== ATALBA2 (Alba DNA/RNA-binding protein) in Arabidopsis thaliana [Q944A2] ==

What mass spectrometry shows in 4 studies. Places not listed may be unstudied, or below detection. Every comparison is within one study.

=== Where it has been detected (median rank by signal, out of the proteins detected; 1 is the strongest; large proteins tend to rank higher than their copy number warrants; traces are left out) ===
- mature pollen [no. 190 of 3700 (1 study)]
- seed [no. 2400 of 7800 (1 study)]

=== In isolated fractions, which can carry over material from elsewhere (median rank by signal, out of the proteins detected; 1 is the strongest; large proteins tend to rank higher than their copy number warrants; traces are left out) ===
- cell suspension culture, soluble fraction [no. 860 of 6000 (1 study)]
- seed, polysomes [no. 1700 of 6400 (1 study)]

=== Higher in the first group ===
- seeds of Arabidopsis thaliana accession Col-0; imbibed (48 h) vs after-ripened seeds, monosomal fraction: 4.2x (n=3)

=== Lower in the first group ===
- seeds of Arabidopsis thaliana accession Cvi-0 vs seeds of Arabidopsis thaliana accession Col-0; Cvi-0 vs Col-0, imbibed seeds, monosomal fraction: 3.9x (n=3)
- seeds of Arabidopsis thaliana accession Cvi-0 vs seeds of Arabidopsis thaliana accession Col-0; Cvi-0 vs Col-0, imbibed seeds, polysomal fraction: 4.9x (n=3)